CLEC14A, C-type lectin domain containing 14A, Sus scrofa

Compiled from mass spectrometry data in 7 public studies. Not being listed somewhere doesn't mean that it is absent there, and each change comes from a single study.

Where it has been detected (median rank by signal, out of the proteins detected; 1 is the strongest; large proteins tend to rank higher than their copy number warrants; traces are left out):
• lung; no. 980 of 4600 (1 study)
• glomerulus; no. 640 of 1400 (1 study)
• lung lower lobe; no. 1200 of 3200 (1 study)
• lung; no. 1500 of 4200 (2 studies, 1300 to 1700)
• lung upper lobe; no. 1300 of 2900 (1 study)
• right atrium; no. 2600 of 5200 (1 study)
• left atrium; no. 2700 of 5200 (1 study)
• right ventricle; no. 2800 of 5000 (1 study)
• left ventricle; no. 2900 of 5000 (1 study)
• longissimus dorsi muscle; no. 3500 of 5100 (1 study)